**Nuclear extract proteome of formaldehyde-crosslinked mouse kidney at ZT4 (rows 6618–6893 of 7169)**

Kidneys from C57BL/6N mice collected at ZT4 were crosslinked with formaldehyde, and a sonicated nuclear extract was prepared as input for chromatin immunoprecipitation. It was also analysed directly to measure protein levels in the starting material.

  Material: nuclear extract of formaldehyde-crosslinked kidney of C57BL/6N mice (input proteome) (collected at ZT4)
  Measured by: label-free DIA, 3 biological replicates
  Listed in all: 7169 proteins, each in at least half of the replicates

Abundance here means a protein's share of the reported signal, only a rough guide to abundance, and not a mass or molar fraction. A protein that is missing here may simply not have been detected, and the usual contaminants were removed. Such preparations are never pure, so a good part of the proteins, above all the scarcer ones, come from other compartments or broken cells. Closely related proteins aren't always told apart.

6618. Potassium channel TASK2 (Kcnk5) — 2.6 ppm
6619. Myosin VC (Myo5c) — 2.6 ppm
6620. Pseudokinase FAM20A (Fam20a) — 2.6 ppm, annotated in: secreted and Golgi
6621. MSL complex subunit 3 (Msl3) — 2.6 ppm, annotated in: nucleus
6622. RISC-loading complex subunit TARBP2 (Tarbp2) — 2.6 ppm, annotated in: cytoplasm and perinuclear region
6623. Scavenger receptor class F member 2 (Scarf2) — 2.6 ppm, annotated in: membrane
6624. Isoform of Q5NCJ0, Rap guanine nucleotide exchange factor (GEF) 6 (Rapgef6) — 2.6 ppm
6625. Mitochondrial protein C2orf69 homolog (Q9D9H8) — 2.6 ppm, annotated in: mitochondrion
6626. Septin-1 (Septin1) — 2.6 ppm, annotated in: cytoplasm and cytoskeleton
6627. Pikachurin (Egflam) — 2.6 ppm, annotated in: secreted and extracellular space
6628. Cytoplasmic dynein 2 light intermediate chain 1 (Dync2li1) — 2.6 ppm, annotated in: cytoplasm and cell projection
6629. GATOR2 complex protein MIOS (Mios) — 2.6 ppm, annotated in: lysosome
6630. Probable JmjC domain-containing histone demethylation protein 2C (Jmjd1c) — 2.6 ppm, annotated in: nucleus
6631. CCAAT/enhancer-binding protein gamma (Cebpg) — 2.6 ppm, annotated in: nucleus
6632. Protein arginine N-methyltransferase 9 (Prmt9) — 2.6 ppm, annotated in: cytoplasm
6633. TBC1 domain family member 2B (Tbc1d2b) — 2.6 ppm, annotated in: early endosome
6634. Ankyrin repeat domain-containing protein 27 (Ankrd27) — 2.6 ppm, annotated in: early endosome and late endosome
6635. RB1-inducible coiled-coil protein 1 (Rb1cc1) — 2.6 ppm, annotated in: nucleus and cytoplasm
6636. Ligand-dependent nuclear receptor-interacting factor 1 (Lrif1) — 2.6 ppm, annotated in: chromosome and nucleus
6637. FRAS1-related extracellular matrix protein 1 (Frem1) — 2.6 ppm, annotated in: secreted and extracellular space
6638. TBC1 domain family member 24 (Tbc1d24) — 2.5 ppm, annotated in: cell membrane and cytoplasm
6639. TRAF3-interacting protein 1 (Traf3ip1) — 2.5 ppm, annotated in: cytoplasm and cytoskeleton
6640. Tectonic-3 (Tctn3) — 2.5 ppm, annotated in: membrane
6641. Multivesicular body subunit 12B (Mvb12b) — 2.5 ppm, annotated in: endosome and late endosome membrane
6642. Coiled-coil domain-containing protein 9B (Ccdc9b) — 2.5 ppm
6643. NEDD4-binding protein 3 (N4bp3) — 2.5 ppm, annotated in: cytoplasmic vesicle and cell projection
6644. ATP-dependent RNA helicase DDX24 (Ddx24) — 2.5 ppm, annotated in: cytoplasm and nucleus
6645. WD repeat-containing protein 47 (Wdr47) — 2.5 ppm, annotated in: cytoplasm and cytoskeleton
6646. Serine/threonine-protein kinase SMG1 (Smg1) — 2.5 ppm, annotated in: nucleus and cytoplasm
6647. Dixin (Dixdc1) — 2.5 ppm, annotated in: cell junction and focal adhesion
6648. CCAAT/enhancer-binding protein alpha (Cebpa) — 2.5 ppm, annotated in: nucleus and nucleolus
6649. Inositol polyphosphate multikinase (Ipmk) — 2.5 ppm, annotated in: nucleus
6650. Gamma-tubulin complex component 3 (Tubgcp3) — 2.5 ppm, annotated in: cytoplasm and cytoskeleton
6651. Cytochrome c oxidase assembly factor 4 homolog, mitochondrial (COA4) — 2.5 ppm, annotated in: mitochondrion
6652. Zinc finger protein 655 (Znf655) — 2.5 ppm, annotated in: nucleus
6653. Transmembrane protein 131 (Tmem131) — 2.5 ppm, annotated in: membrane
6654. Poly(ADP-ribose) glycohydrolase (Parg) — 2.5 ppm, annotated in: nucleus
6655. Krueppel-like factor 2 (Klf2) — 2.5 ppm, annotated in: nucleus
6656. Cerebellar degeneration-related protein 2-like (Cdr2l) — 2.5 ppm
6657. Ubiquitin thioesterase OTU1 (Yod1) — 2.5 ppm, annotated in: cytoplasm
6658. Protein N-terminal asparagine amidohydrolase (Ntan1) — 2.5 ppm, annotated in: cytoplasm
6659. Potassium channel tetramerisation domain containing 12b (Kctd12b) — 2.5 ppm
6660. Microtubule-associated protein 1A (Map1a) — 2.5 ppm, annotated in: cytoplasm and cytoskeleton
6661. Band 4.1-like protein 4B (Epb41l4b) — 2.5 ppm, annotated in: cytoplasm and cell junction
6662. Intraflagellar transport protein 57 homolog (Ift57) — 2.5 ppm, annotated in: cell projection and cilium
6663. Vitamin K-dependent gamma-carboxylase (Ggcx) — 2.5 ppm, annotated in: endoplasmic reticulum
6664. Collagen, type IV, alpha 6 (Col4a6) — 2.5 ppm
6665. Bcl-2-like protein 1 (Bcl2l1) — 2.5 ppm, annotated in: mitochondrion and nucleus
6666. DNA-directed RNA polymerase I subunit RPA43 (Polr1f) — 2.5 ppm, annotated in: nucleus and nucleolus
6667. V-type proton ATPase 116 kDa subunit a 2 (Atp6v0a2) — 2.5 ppm, annotated in: cell membrane and endosome membrane
6668. PHD and RING finger domain-containing protein 1 (Phrf1) — 2.5 ppm
6669. Protein bicaudal D homolog 1 (Bicd1) — 2.5 ppm, annotated in: Golgi
6670. Matrilin-2 (Matn2) — 2.5 ppm, annotated in: secreted
6671. M-phase-specific PLK1-interacting protein (Mplkip) — 2.5 ppm, annotated in: nucleus and cytoplasm
6672. Bone marrow stromal antigen 2 (Bst2) — 2.5 ppm, annotated in: Golgi and cell membrane
6673. Transcription intermediary factor 1-alpha (Trim24) — 2.5 ppm, annotated in: nucleus and cytoplasm
6674. ATPase MORC2A (Morc2a) — 2.5 ppm, annotated in: nucleus and cytoplasm
6675. Ear6 protein (Ear6) — 2.5 ppm
6676. NudC domain-containing protein 1 (Nudcd1) — 2.4 ppm, annotated in: cytoplasm and nucleus
6677. Target of EGR1 protein 1 (Toe1) — 2.4 ppm, annotated in: nucleus and nucleolus
6678. Type 1 phosphatidylinositol 4,5-bisphosphate 4-phosphatase (Pip4p1) — 2.4 ppm, annotated in: late endosome membrane and lysosome
6679. E3 ubiquitin-protein ligase synoviolin (Syvn1) — 2.4 ppm, annotated in: endoplasmic reticulum
6680. Nucleus accumbens-associated protein 1 (Nacc1) — 2.4 ppm, annotated in: nucleus and cytoplasm
6681. Mediator of RNA polymerase II transcription subunit 20 (Med20) — 2.4 ppm, annotated in: nucleus
6682. DnaJ homolog subfamily C member 17 (Dnajc17) — 2.4 ppm, annotated in: cytoplasm and nucleus
6683. Choline kinase alpha (Chka) — 2.4 ppm, annotated in: cytoplasm and cytosol
6684. Neuropilin-2 (Nrp2) — 2.4 ppm, annotated in: membrane
6685. Isoform of D3Z3Y1, Phosphatidylinositol glycan anchor biosynthesis, class G (Pigg) — 2.4 ppm
6686. AP-1 complex subunit gamma-like 2 (Ap1g2) — 2.4 ppm, annotated in: Golgi and cytoplasmic vesicle membrane
6687. Transmembrane 9 superfamily member 1 (Tm9sf1) — 2.4 ppm, annotated in: lysosome and cytoplasmic vesicle
6688. Spondin-2 (Spon2) — 2.4 ppm, annotated in: secreted and extracellular space
6689. Sodium-coupled neutral amino acid transporter 3 (Slc38a3) — 2.4 ppm, annotated in: cell membrane and basolateral cell membrane
6690. Phosphorylase b kinase regulatory subunit alpha, skeletal muscle isoform (Phka1) — 2.4 ppm, annotated in: cell membrane
6691. Tyrosine-protein kinase FRK (Frk) — 2.4 ppm, annotated in: cytoplasm and nucleus
6692. Nuclear receptor coactivator 6 (Ncoa6) — 2.4 ppm, annotated in: nucleus
6693. Histone-lysine N-methyltransferase EZH1 (Ezh1) — 2.4 ppm, annotated in: nucleus
6694. ADP-ribosylation factor-binding protein GGA3 (Gga3) — 2.4 ppm, annotated in: Golgi and endosome membrane
6695. Mitochondrial import receptor subunit TOM40B (Tomm40l) — 2.4 ppm, annotated in: mitochondrion
6696. Ubiquitin carboxyl-terminal hydrolase 34 (Usp34) — 2.4 ppm
6697. POZ (BTB) and AT hook-containing zinc finger 1 (Patz1) — 2.4 ppm, annotated in: nucleus
6698. Protein FAM118B (Fam118b) — 2.4 ppm, annotated in: nucleus and cajal body
6699. ArfGAP with dual PH domains 1 (Adap1) — 2.4 ppm
6700. Ankyrin repeat domain-containing protein 54 (Ankrd54) — 2.4 ppm, annotated in: nucleus and cytoplasm
6701. Transcriptional adapter 1 (Tada1) — 2.4 ppm, annotated in: nucleus
6702. Mortality factor 4-like protein 2 (Morf4l2) — 2.4 ppm, annotated in: nucleus
6703. 3-hydroxy-3-methylglutaryl-coenzyme A reductase (Hmgcr) — 2.4 ppm, annotated in: endoplasmic reticulum and peroxisome
6704. Actin-related protein 8 (Actr8) — 2.4 ppm, annotated in: nucleus and chromosome
6705. Urea transporter 1 (Slc14a1) — 2.4 ppm, annotated in: cell membrane and basolateral cell membrane
6706. Sodium-dependent neutral amino acid transporter B(0)AT1 (Slc6a19) — 2.4 ppm, annotated in: cell membrane
6707. Coiled-coil domain-containing protein 68 (Ccdc68) — 2.4 ppm, annotated in: cytoplasm and cytoskeleton
6708. Single-stranded DNA-binding protein 3 (Ssbp3) — 2.3 ppm, annotated in: nucleus
6709. E3 ubiquitin-protein ligase MGRN1 (Mgrn1) — 2.3 ppm, annotated in: early endosome and cytoplasm
6710. F-box only protein 4 (Fbxo4) — 2.3 ppm, annotated in: cytoplasm
6711. Histone acetyltransferase KAT8 (Kat8) — 2.3 ppm, annotated in: nucleus and chromosome
6712. Serine-protein kinase ATM (Atm) — 2.3 ppm, annotated in: nucleus and cytoplasmic vesicle
6713. Ubiquitin carboxyl-terminal hydrolase 54 (Usp54) — 2.3 ppm
6714. DNA-directed RNA polymerase III subunit RPC5 (Polr3e) — 2.3 ppm, annotated in: nucleus
6715. Uridine diphosphate glucose pyrophosphatase NUDT14 (Nudt14) — 2.3 ppm, annotated in: cytoplasm
6716. Two pore calcium channel protein 1 (Tpcn1) — 2.3 ppm, annotated in: lysosome and endosome membrane
6717. Hyccin (Hycc1) — 2.3 ppm, annotated in: cytoplasm and cytosol
6718. Tyrosine-protein kinase JAK1 (Jak1) — 2.3 ppm, annotated in: endomembrane system
6719. Nibrin (Nbn) — 2.3 ppm, annotated in: nucleus and chromosome
6720. Centlein (Cntln) — 2.3 ppm, annotated in: cytoplasm and cytoskeleton
6721. Solute carrier family 22 member 13 (Slc22a13) — 2.3 ppm, annotated in: apical cell membrane
6722. BTB/POZ domain-containing protein KCTD21 (Kctd21) — 2.3 ppm
6723. H(+)/Cl(-) exchange transporter 5 (Clcn5) — 2.3 ppm, annotated in: Golgi and endosome membrane
6724. U3 small nucleolar RNA-associated protein 18 homolog (Utp18) — 2.3 ppm, annotated in: nucleus and nucleolus
6725. Glial fibrillary acidic protein (Gfap) — 2.3 ppm, annotated in: cytoplasm
6726. N-acetylated alpha-linked acidic dipeptidase-like 2 (Naaladl2) — 2.3 ppm
6727. Isoform of Q8WUR0, RIKEN cDNA 1600014C10 gene (1600014C10Rik) — 2.3 ppm
6728. RNA-binding protein 4 (Rbm4) — 2.3 ppm, annotated in: nucleus and nucleolus
6729. SH3KBP1-binding protein 1 (Shkbp1) — 2.3 ppm, annotated in: lysosome
6730. Translation machinery-associated protein 16 (Tma16) — 2.3 ppm, annotated in: nucleus
6731. WD repeat and FYVE domain-containing protein 2 (Wdfy2) — 2.3 ppm, annotated in: endosome and early endosome
6732. Dynein axonemal assembly factor 9 (Dnaaf9) — 2.3 ppm
6733. Neurobeachin like 1 (Nbeal1) — 2.3 ppm
6734. Equilibrative nucleoside transporter 1 (Slc29a1) — 2.3 ppm, annotated in: basolateral cell membrane and apical cell membrane
6735. DALR anticodon-binding domain-containing protein 3 (Dalrd3) — 2.3 ppm
6736. Glutaminyl-peptide cyclotransferase-like protein (Qpctl) — 2.3 ppm, annotated in: Golgi
6737. DNA-directed RNA polymerase I subunit RPA1 (Polr1a) — 2.3 ppm, annotated in: nucleus and nucleolus
6738. Bridge-like lipid transfer protein family member 1 (Bltp1) — 2.3 ppm, annotated in: cell membrane and endoplasmic reticulum
6739. Succinate dehydrogenase assembly factor 3, mitochondrial (Sdhaf3) — 2.3 ppm, annotated in: mitochondrion
6740. HECT domain E3 ubiquitin protein ligase 4 (Hectd4) — 2.3 ppm
6741. Ceramide synthase 5 (Cers5) — 2.3 ppm, annotated in: endoplasmic reticulum
6742. T-box transcription factor TBX3 (Tbx3) — 2.3 ppm, annotated in: nucleus
6743. Lysine-rich coiled-coil protein 1 (Krcc1) — 2.3 ppm
6744. Immunoglobulin kappa variable 12-44 (Igkv12-44) — 2.3 ppm
6745. Cell death regulator Aven (Aven) — 2.3 ppm, annotated in: endomembrane system
6746. Protein C10 (Grcc10) — 2.2 ppm, annotated in: cytoplasm
6747. Zinc finger protein 638 (Znf638) — 2.2 ppm, annotated in: nucleus
6748. Translocator protein (Tspo) — 2.2 ppm, annotated in: mitochondrion and membrane
6749. ADP-ribosylation factor-like protein 2-binding protein (Arl2bp) — 2.2 ppm, annotated in: cytoplasm and mitochondrion
6750. tRNA (uracil-5-)-methyltransferase homolog A (Trmt2a) — 2.2 ppm, annotated in: cytoplasm and cytosol
6751. Integrin alpha-9 (Itga9) — 2.2 ppm, annotated in: membrane
6752. Acyl-coenzyme A thioesterase 6 (Acot6) — 2.2 ppm, annotated in: peroxisome
6753. Gamma-tubulin complex component 6 (Tubgcp6) — 2.2 ppm, annotated in: cytoplasm and cytoskeleton
6754. GDP-D-glucose phosphorylase 1 (Gdpgp1) — 2.2 ppm, annotated in: cytoplasm
6755. Disks large homolog 2 (Dlg2) — 2.2 ppm, annotated in: cell membrane and postsynaptic density
6756. Immunity-related GTPase family M protein 2 (Irgm2) — 2.2 ppm, annotated in: cytoplasmic vesicle membrane and Golgi
6757. Zinc finger protein 281 (Znf281) — 2.2 ppm, annotated in: nucleus
6758. Solute carrier family 25 member 36 (Slc25a36) — 2.2 ppm, annotated in: mitochondrion
6759. Cardiotrophin-1 (Ctf1) — 2.2 ppm, annotated in: secreted
6760. Receptor-type tyrosine-protein phosphatase C (Ptprc) — 2.2 ppm, annotated in: cell membrane and membrane raft
6761. Coiled-coil domain-containing protein 102A (Ccdc102a) — 2.2 ppm
6762. Acetyl-coenzyme A transporter 1 (Slc33a1) — 2.2 ppm, annotated in: endoplasmic reticulum
6763. Protein NEDD1 (Nedd1) — 2.2 ppm, annotated in: cytoplasm and cytoskeleton
6764. Kelch-like protein 22 (Klhl22) — 2.2 ppm, annotated in: cytoplasm and cytosol
6765. Sodium- and chloride-dependent transporter XTRP3B (Slc6a20b) — 2.2 ppm, annotated in: apical cell membrane
6766. Adenylate cyclase type 8 (Adcy8) — 2.2 ppm, annotated in: cell membrane and basolateral cell membrane
6767. RNA polymerase II elongation factor ELL (Ell) — 2.2 ppm, annotated in: nucleus and cajal body
6768. Transient receptor potential cation channel subfamily M member 7 (Trpm7) — 2.2 ppm, annotated in: cell membrane and cytoplasmic vesicle membrane
6769. cGMP-inhibited 3',5'-cyclic phosphodiesterase 3B (Pde3b) — 2.2 ppm, annotated in: membrane
6770. Protein-L-isoaspartate O-methyltransferase domain-containing protein 2 (Pcmtd2) — 2.2 ppm, annotated in: cytoplasm
6771. Coiled-coil alpha-helical rod protein 1 (Cchcr1) — 2.2 ppm, annotated in: cytoplasm and nucleus
6772. Isoform of Q80XD1, Chimaerin (Chn2) — 2.2 ppm
6773. H-2 class I histocompatibility antigen, Q7 alpha chain (H2-Q7/H2-Q9) — 2.2 ppm, annotated in: membrane
6774. 2-5A-dependent ribonuclease (Rnasel) — 2.2 ppm, annotated in: cytoplasm and mitochondrion
6775. RIKEN cDNA 2700097O09 gene (2700097O09Rik) — 2.2 ppm
6776. Alpha-1,6-mannosylglycoprotein 6-beta-N-acetylglucosaminyltransferase A (Mgat5) — 2.2 ppm, annotated in: Golgi and perikaryon
6777. Fatty acid CoA ligase Acsl3 (Acsl3) — 2.2 ppm, annotated in: mitochondrion and peroxisome
6778. Microphthalmia-associated transcription factor (Mitf) — 2.1 ppm, annotated in: nucleus and cytoplasm
6779. Microtubule-associated protein 6 (Map6) — 2.1 ppm, annotated in: cytoplasm and cytoskeleton
6780. U3 small nucleolar RNA-associated protein 4 homolog (Utp4) — 2.1 ppm, annotated in: nucleus and nucleolus
6781. Receptor-interacting serine/threonine-protein kinase 4 (Ripk4) — 2.1 ppm, annotated in: cytoplasm and membrane
6782. Pleckstrin homology domain-containing family M member 1 (Plekhm1) — 2.1 ppm, annotated in: autolysosome membrane and endosome membrane
6783. Sorting nexin-16 (Snx16) — 2.1 ppm, annotated in: early endosome membrane and late endosome membrane
6784. Nucleoside diphosphate kinase, mitochondrial (Nme4) — 2.1 ppm, annotated in: mitochondrion
6785. Putative ATP-dependent RNA helicase DHX57 (Dhx57) — 2.1 ppm
6786. Zinc finger CCHC domain-containing protein 2 (Zcchc2) — 2.1 ppm
6787. Corepressor interacting with RBPJ 1 (Cir1) — 2.1 ppm, annotated in: nucleus and cytoplasm
6788. Poly(A) polymerase alpha (Papola) — 2.1 ppm, annotated in: nucleus
6789. Ankyrin repeat and SAM domain-containing protein 6 (Anks6) — 2.1 ppm, annotated in: cell projection and cilium
6790. Protein SCAI (Scai) — 2.1 ppm, annotated in: membrane and nucleus
6791. Inositol monophosphatase 2 (Impa2) — 2.1 ppm, annotated in: cytoplasm
6792. Kinesin-like protein KIFC3 (Kifc3) — 2.1 ppm, annotated in: cytoplasm and cytoskeleton
6793. E3 ubiquitin-protein ligase RNF169 (Rnf169) — 2.1 ppm, annotated in: chromosome and nucleus
6794. Leucine-rich repeat-containing protein 75A (Lrrc75a) — 2.1 ppm
6795. E3 ubiquitin-protein ligase LRSAM1 (Lrsam1) — 2.1 ppm, annotated in: cytoplasm
6796. PCI domain-containing protein 2 (Pcid2) — 2.1 ppm, annotated in: cytoplasm and nucleus
6797. GTPase IMAP family member 9 (Gimap9) — 2.1 ppm
6798. Uncharacterized protein KIAA0513 (Kiaa0513) — 2.1 ppm
6799. Fermitin family homolog 1 (Fermt1) — 2.1 ppm, annotated in: cytoplasm and cytoskeleton
6800. Max-binding protein MNT (Mnt) — 2.1 ppm, annotated in: nucleus
6801. Extracellular matrix organizing protein FRAS1 (Fras1) — 2.1 ppm, annotated in: cell membrane
6802. Seminal vesicle secretory protein 5 (Svs5) — 2.1 ppm, annotated in: secreted and extracellular space
6803. NEDD4-like E3 ubiquitin-protein ligase WWP2 (Wwp2) — 2.1 ppm, annotated in: nucleus
6804. Trafficking protein particle complex subunit 14 (Trappc14) — 2.1 ppm, annotated in: cytoplasm and cytoskeleton
6805. Isoform of Q99K99, RIKEN cDNA 0610040J01 gene (0610040J01Rik) — 2.1 ppm
6806. Plexin-A4 (Plxna4) — 2.1 ppm, annotated in: cell membrane
6807. Exostosin-like 3 (Extl3) — 2.1 ppm, annotated in: endoplasmic reticulum and Golgi
6808. MAGE family member D2 (Maged2) — 2.1 ppm
6809. Histone-lysine N-methyltransferase 2C (Kmt2c) — 2.1 ppm, annotated in: nucleus
6810. GRB2-related adaptor protein 2 (Grap2) — 2 ppm, annotated in: nucleus and cytoplasm
6811. Intermembrane lipid transfer protein VPS13B (Vps13b) — 2 ppm, annotated in: recycling endosome membrane and cytoplasmic vesicle
6812. DNA topoisomerase I, mitochondrial (Top1mt) — 2 ppm, annotated in: mitochondrion
6813. Alpha-1,2-mannosyltransferase ALG9 (Alg9) — 2 ppm, annotated in: endoplasmic reticulum
6814. Myeloperoxidase (Mpo) — 2 ppm, annotated in: lysosome
6815. Proline rich basic protein 1 (Prob1) — 2 ppm
6816. Phosphatidylinositol 3,4,5-trisphosphate-dependent Rac exchanger 1 protein (Prex1) — 2 ppm, annotated in: cytoplasm and cytosol
6817. Aprataxin and PNK-like factor (Aplf) — 2 ppm, annotated in: nucleus and chromosome
6818. Cilia- and flagella-associated protein 20 (Cfap20) — 2 ppm, annotated in: nucleus and cytoplasm
6819. C-C motif chemokine 6 (Ccl6) — 2 ppm, annotated in: secreted
6820. DNA-directed RNA polymerase subunit (Polr3a) — 2 ppm
6821. Mitogen-activated protein kinase kinase kinase 7 (Map3k7) — 2 ppm, annotated in: cytoplasm and cell membrane
6822. Solute carrier family 22 member 1 (Slc22a1) — 2 ppm, annotated in: basolateral cell membrane and apical cell membrane
6823. Neutral alpha-glucosidase C (Ganc) — 2 ppm
6824. Transmembrane protein 176A (Tmem176a) — 2 ppm, annotated in: membrane
6825. Histone lysine demethylase PHF8 (Phf8) — 2 ppm, annotated in: nucleus and nucleolus
6826. RAF proto-oncogene serine/threonine-protein kinase (Raf1) — 2 ppm, annotated in: cytoplasm and cell membrane
6827. Protein-arginine deiminase type-2 (Padi2) — 2 ppm, annotated in: cytoplasm
6828. Integrator complex assembly factor BRAT1 (Brat1) — 2 ppm, annotated in: nucleus and cytoplasm
6829. BBSome complex member BBS5 (Bbs5) — 2 ppm, annotated in: cell projection and cilium membrane
6830. Major facilitator superfamily domain-containing protein 10 (Mfsd10) — 1.9 ppm, annotated in: nucleus and cell membrane
6831. GRB2-associated-binding protein 2 (Gab2) — 1.9 ppm, annotated in: cytoplasm and cell membrane
6832. 7-dehydrocholesterol reductase (Dhcr7) — 1.9 ppm, annotated in: endoplasmic reticulum
6833. Phosphatidylinositol 4,5-bisphosphate 3-kinase catalytic subunit alpha isoform (Pik3ca) — 1.9 ppm
6834. Extracellular serine/threonine protein kinase FAM20C (Fam20c) — 1.9 ppm, annotated in: Golgi and secreted
6835. AP-1 complex subunit sigma-3 (Ap1s3) — 1.9 ppm, annotated in: Golgi and cytoplasmic vesicle membrane
6836. Ras association domain-containing protein 1 (Rassf1) — 1.9 ppm, annotated in: cytoplasm and cytoskeleton
6837. Ribosomal RNA-processing protein 8 (Rrp8) — 1.9 ppm, annotated in: nucleus and nucleolus
6838. Isoform of Q3TAQ9, WD repeat domain 36 (Wdr36) — 1.9 ppm
6839. Myotubularin-related protein 11 (Mtmr11) — 1.9 ppm
6840. TSC22 domain family protein 1 (Tsc22d1) — 1.9 ppm, annotated in: cytoplasm and nucleus
6841. Vang-like protein 1 (Vangl1) — 1.9 ppm, annotated in: cell membrane
6842. Guanine nucleotide exchange factor VAV2 (Vav2) — 1.9 ppm
6843. UAP56-interacting factor (Fyttd1) — 1.9 ppm, annotated in: nucleus and nucleoplasm
6844. Chloride intracellular channel protein 6 (Clic6) — 1.9 ppm, annotated in: cytoplasm and cell membrane
6845. F-BAR and double SH3 domains protein 1 (Fchsd1) — 1.9 ppm, annotated in: cytoplasm and perikaryon
6846. Heme A synthase COX15 (Cox15) — 1.9 ppm, annotated in: mitochondrion
6847. DDB1- and CUL4-associated factor 13 (Dcaf13) — 1.9 ppm, annotated in: nucleus and nucleolus
6848. Tyrosine-protein kinase ZAP-70 (Zap70) — 1.9 ppm, annotated in: cytoplasm and cell membrane
6849. Protein lin-37 homolog (Lin37) — 1.9 ppm
6850. Polyamine deacetylase HDAC10 (Hdac10) — 1.9 ppm, annotated in: cytoplasm and nucleus
6851. Adenomatous polyposis coli protein (Apc) — 1.9 ppm, annotated in: cell junction and adherens junction
6852. Zinc finger protein Aiolos (Ikzf3) — 1.9 ppm, annotated in: nucleus and cytoplasm
6853. Ras-related protein Rab-25 (Rab25) — 1.9 ppm, annotated in: cell membrane and cell projection
6854. E3 ubiquitin-protein ligase Jade-2 (Jade2) — 1.9 ppm
6855. Queuine tRNA-ribosyltransferase accessory subunit 2 (Qtrt2) — 1.9 ppm, annotated in: cytoplasm and mitochondrion
6856. GTPase Era, mitochondrial (Eral1) — 1.9 ppm, annotated in: mitochondrion
6857. Forkhead box protein L2 (Foxl2) — 1.9 ppm, annotated in: nucleus
6858. Sigma non-opioid intracellular receptor 1 (Sigmar1) — 1.8 ppm, annotated in: nucleus and cytoplasmic vesicle
6859. Beta-1,3-galactosyltransferase 6 (B3galt6) — 1.8 ppm, annotated in: Golgi
6860. SNF-related serine/threonine-protein kinase (Snrk) — 1.8 ppm, annotated in: nucleus
6861. ATP-sensitive inward rectifier potassium channel 15 (Kcnj15) — 1.8 ppm, annotated in: membrane and cell membrane
6862. Long-chain fatty acid transport protein 3 (Slc27a3) — 1.8 ppm, annotated in: mitochondrion
6863. Ubiquitin domain-containing protein 2 (Ubtd2) — 1.8 ppm, annotated in: cytoplasm
6864. Complement component C7 (C7) — 1.8 ppm, annotated in: secreted and target cell membrane
6865. WD repeat-containing protein 46 (Wdr46) — 1.8 ppm, annotated in: nucleus and nucleolus
6866. Integrator complex subunit 2 (Ints2) — 1.8 ppm, annotated in: nucleus and cytoplasm
6867. Ubiquitin-conjugating enzyme E2 R1 (Cdc34) — 1.8 ppm, annotated in: cytoplasm and nucleus
6868. Integrator complex subunit 8 (Ints8) — 1.8 ppm, annotated in: nucleus and chromosome
6869. Programmed cell death protein 7 (Pdcd7) — 1.8 ppm, annotated in: nucleus
6870. Rho GTPase-activating protein 7 (Dlc1) — 1.8 ppm, annotated in: cytoplasm and cell junction
6871. NADH dehydrogenase [ubiquinone] 1 alpha subcomplex assembly factor 8 (Ndufaf8) — 1.8 ppm, annotated in: mitochondrion
6872. Probable U3 small nucleolar RNA-associated protein 11 (Utp11) — 1.8 ppm, annotated in: nucleus and nucleolus
6873. CCR4-NOT transcription complex subunit 6-like (Cnot6l) — 1.8 ppm, annotated in: cytoplasm and nucleus
6874. Arrestin domain-containing protein 1 (Arrdc1) — 1.8 ppm, annotated in: cell membrane
6875. Ubiquitin carboxyl-terminal hydrolase 48 (Usp48) — 1.8 ppm, annotated in: cytoplasm and nucleus
6876. INO80 complex subunit B (Ino80b) — 1.8 ppm, annotated in: nucleus and nucleolus
6877. Guanine nucleotide-binding protein subunit beta-4 (Gnb4) — 1.7 ppm
6878. Ubiquitin-conjugating enzyme E2 S (Ube2s) — 1.7 ppm
6879. Histocompatibility 2, Q region locus 4 (H2-Q4) — 1.7 ppm
6880. Rho guanine nucleotide exchange factor 15 (Arhgef15) — 1.7 ppm, annotated in: cell projection and dendrite
6881. Tuftelin (Tuft1) — 1.7 ppm, annotated in: secreted
6882. Unconventional myosin-If (Myo1f) — 1.7 ppm
6883. Guanine nucleotide exchange protein SMCR8 (Smcr8) — 1.7 ppm, annotated in: cytoplasm and nucleus
6884. Chromodomain-helicase-DNA-binding protein 1 (Chd1) — 1.7 ppm, annotated in: nucleus and cytoplasm
6885. Wilms tumor protein 1-interacting protein (Wtip) — 1.7 ppm, annotated in: cell junction and focal adhesion
6886. Tumor necrosis factor receptor superfamily member 3 (Ltbr) — 1.7 ppm, annotated in: membrane
6887. Peroxisomal membrane protein 11C (Pex11g) — 1.7 ppm, annotated in: peroxisome
6888. Sorting nexin-13 (Snx13) — 1.7 ppm, annotated in: early endosome membrane
6889. Immunoglobulin kappa variable 12-46 (Igkv12-46) — 1.7 ppm
6890. DENN domain-containing protein 5B (Dennd5b) — 1.7 ppm, annotated in: membrane
6891. Protocadherin gamma B6 (Pcdhgb6) — 1.7 ppm
6892. Clarin-3 (Clrn3) — 1.7 ppm, annotated in: membrane
6893. MOB kinase activator 3A (Mob3a) — 1.7 ppm